# Tiprl (TIP41-like protein), Rattus norvegicus [A2VCX1]

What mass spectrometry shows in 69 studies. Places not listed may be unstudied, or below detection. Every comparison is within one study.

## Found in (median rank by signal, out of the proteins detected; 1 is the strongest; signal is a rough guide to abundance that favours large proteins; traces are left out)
- INS-1E cells  no. 1100 of 10000 (1 study)
- RCS cells  no. 660 of 3400 (1 study)
- frontal cortex  no. 1200 of 5800 (2 studies, 910 to 1400)
- cultured neuronal cells  no. 1400 of 6300 (1 study)
- cortical neurons  no. 1100 of 3300 (2 studies, 950 to 1200)
- lateral septum  no. 1100 of 3800 (1 study)
- INS-1 cells  no. 1500 of 5000 (1 study)
- hippocampus  no. 1500 of 4800 (7 studies, 1400 to 2600)
- cerebral cortex  no. 1500 of 3900 (1 study)
- muscle  no. 920 of 1400 (1 study)
- cardiomyocytes  no. 1800 of 5500 (1 study)
- nucleus accumbens  no. 1900 of 5900 (2 studies, 1400 to 2400)
- medial amygdala  no. 1700 of 4500 (1 study)
- neurointermediate lobe of pituitary  no. 2200 of 7400 (2 studies, 1800 to 2500)
- glomerulus  no. 2000 of 6200 (1 study)
- left ventricle  no. 1900 of 5400 (1 study)
- trigeminal ganglion  no. 1800 of 4800 (1 study)
- spermatids  no. 1700 of 4200 (1 study)
- right atrium  no. 2000 of 5700 (1 study)
- brain  no. 1500 of 3000 (8 studies, middle half 1400 to 1600)
- heart left ventricle  no. 1600 of 3300 (4 studies, 1400 to 1800)
- neocortex  no. 1600 of 3300 (1 study)
- testis  no. 1600 of 3000 (4 studies, 1100 to 1800)
- lung  no. 2100 of 5100 (3 studies, 1800 to 2800)
- kidney tubules  no. 2300 of 5900 (1 study)
- heart ventricle  no. 1400 of 2100 (1 study)
- thymus  no. 1800 of 3800 (1 study)
- right ventricle  no. 2200 of 5300 (1 study)
- ovary  no. 1500 of 2400 (1 study)
- kidney  no. 1900 of 4000 (4 studies, 1600 to 3100)
- INS-1 832/13 cells  no. 1800 of 3200 (1 study)
- spleen  no. 1600 of 2600 (1 study)
- oligodendrocyte precursor cells  no. 1800 of 3400 (1 study)
- left atrium  no. 2300 of 5600 (1 study)
- PC12 cells  no. 1900 of 3600 (3 studies, 940 to 2200)
- NR8383 cells  no. 2500 of 6000 (1 study)
- spinal cord  no. 2400 of 5500 (4 studies, 1400 to 3300)
- liver  no. 2000 of 3500 (4 studies, 1400 to 2400)
- heart  no. 2100 of 4200 (9 studies, middle half 1200 to 2400)
- cerebellar white matter  no. 2300 of 4900 (1 study)
- skeletal muscle  no. 2000 of 3400 (1 study)
- primitive heart tube  no. 2800 of 7100 (1 study)
- spermatocytes  no. 2300 of 4300 (1 study)
- cerebellum molecular layer  no. 2600 of 5100 (1 study)
- submandibular gland  no. 2800 of 4700 (1 study)
- heart primordium  no. 3500 of 7200 (1 study)
- R28 cells  no. 2700 of 4200 (1 study)
- medial prefrontal cortex  no. 2800 of 4500 (1 study)
- bone marrow mesenchymal stromal cells  no. 4200 of 7300 (1 study)

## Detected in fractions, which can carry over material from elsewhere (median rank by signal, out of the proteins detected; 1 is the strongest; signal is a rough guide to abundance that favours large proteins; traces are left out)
- INS-1E cells, cytoplasm  no. 590 of 6800 (1 study)
- frontal cortex, synaptosomes  no. 1700 of 6700 (1 study)

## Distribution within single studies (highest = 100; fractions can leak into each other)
- testis 100, skeletal muscle 75, lung 48, kidney 40
- fractions of INS-1E cells: cytoplasm 100, whole 41, nucleus 2, membranes 2

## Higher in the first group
- 7-day myotubes vs undifferentiated myoblasts, in membrane-enriched fraction of rat L6 myoblast cell line differentiated into myotubes: 1.5x (n=3)

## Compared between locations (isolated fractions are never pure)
- cytoplasm vs total lysate, in Rattus norvegicus INS-1E cells: 1.9x higher (n=3)
- membrane fraction vs total lysate, in Rattus norvegicus INS-1E cells: 23x lower (n=3)
- nucleus vs total lysate, in Rattus norvegicus INS-1E cells: 18x lower (n=3)
- liver vs brain, in Rattus norvegicus: 3.2x lower (n=8, technical repeats)
- skeletal muscle vs liver, both fresh frozen, in Rattus norvegicus: 2.2x higher (n=4)
- leg muscle vs kidney, in Rattus norvegicus: 2x higher (n=4)
- testis vs liver, both fresh frozen, in Rattus norvegicus: 2.5x higher (n=4)
- testis vs kidney, in Rattus norvegicus: 2.6x higher (n=4)

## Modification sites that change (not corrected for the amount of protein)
- S267 phosphorylation (A2VCX1): hyperosmotic stress vs untreated, in differentiated rat L6 myotubes: 2.8x higher (n=3)
- S270 phosphorylation (A2VCX1): hyperosmotic stress vs untreated, in differentiated rat L6 myotubes: 2.7x higher (n=3)